**glucose-6-phosphate 1-epimerase (At4g25900), Arabidopsis thaliana**

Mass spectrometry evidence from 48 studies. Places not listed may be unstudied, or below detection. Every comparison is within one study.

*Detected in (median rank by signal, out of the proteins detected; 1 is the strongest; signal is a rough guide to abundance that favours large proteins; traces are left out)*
- leaf trichomes | rank 43 of 940 (1 study)
- leaf epidermis | rank 200 of 3700 (1 study)
- leaf epidermis (Arabidopsis thaliana with Fusarium graminearum) | rank 270 of 3600 (1 study)
- root | rank 540 of 6600 (5 studies, 230 to 2600)
- seed | rank 740 of 7800 (1 study)
- shoot | rank 1200 of 6000 (3 studies, 490 to 1700)
- leaf | rank 960 of 2600 (11 studies, middle half 730 to 1100)
- rosette | rank 1300 of 3800 (3 studies, 1100 to 2100)
- cultured cells | rank 1400 of 3500 (3 studies, 400 to 1800)
- seedling | rank 1700 of 4500 (10 studies, middle half 1500 to 1900)
- seedling (Arabidopsis thaliana with Actinacidiphila bryophytorum) | rank 1200 of 2400 (1 study)
- seedling (Arabidopsis thaliana with Actinacidiphila cocklensis) | rank 1200 of 2400 (1 study)
- whole plant | rank 1800 of 4600 (5 studies, 860 to 3500)

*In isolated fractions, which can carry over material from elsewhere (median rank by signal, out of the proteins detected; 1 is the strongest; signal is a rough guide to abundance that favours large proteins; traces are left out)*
- rosette, apoplast | rank 41 of 820 (1 study)
- leaf, apoplastic fluid | rank 220 of 1300 (1 study)
- root, plasma membrane | rank 680 of 4800 (1 study)
- leaf, cell wall | rank 480 of 2300 (1 study)
- seed, monosomes | rank 1800 of 6300 (1 study)

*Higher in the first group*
- phosphate vs phosphate-starved — Arabidopsis thaliana suspension cell cultures — 2.2-fold (n=4)
- phosphate vs phosphite — Arabidopsis thaliana suspension cell cultures — 1.6-fold (n=4)
- ciaf1-1 mutant vs wild type Col-0 — leaves of mature rosette of Arabidopsis thaliana — 1.3-fold (n=2)
- amiNAA10 knockdown vs wild type — leaves of Arabidopsis thaliana — 2-fold (n=3)
- pNHP1 line vs wild type — leaves of 28-day-old Arabidopsis thaliana plants — 2-fold (n=3)
- pNHP2 line vs wild type — leaves of 28-day-old Arabidopsis thaliana plants — 2.2-fold (n=3)
- heterozygous uS10c deletion vs wild type — 3-day-old Arabidopsis thaliana seedlings — quantified only in uS10c het (n=3)
- snap33-1 mutant vs wild type — 12-day-old Arabidopsis thaliana seedlings — 1.6-fold (n=3)
- var1-1 mutant vs wild type, under cold stress at 12 °C — whole Arabidopsis thaliana plants — 2.8-fold (n=3)

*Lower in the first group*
- cold (5 °C, 7 days) at low light vs 20 °C at standard light, both with dexamethasone — leaves of hydroponically grown Arabidopsis thaliana Col-0 wild-type plants — 2.5-fold
- proUBQ10::sfGFP-MfnG (OMY-producing) vs wild type — roots of 14-day-old Arabidopsis thaliana seedlings grown on MS Gelzan plates — 2.1-fold (n=3)
- 72 h white light vs 0 h (etiolated) — whole seedlings of Arabidopsis thaliana Col-0 grown 3 days in the dark — 1.8-fold (n=3)

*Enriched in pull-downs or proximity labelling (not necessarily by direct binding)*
- AtGRP7 RNA bait pull-down vs empty beads — AtGRP7 RNA-bait pull-downs from nuclear protein extract of Arabidopsis thaliana seedlings vs empty-bead pull-downs from nuclear protein extract of Arabidopsis thaliana seedlings — 2.7-fold (n=4)

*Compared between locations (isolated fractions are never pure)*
- purified trichomes vs trichome-depleted leaf — Arabidopsis thaliana — 9.9-fold higher (n=4)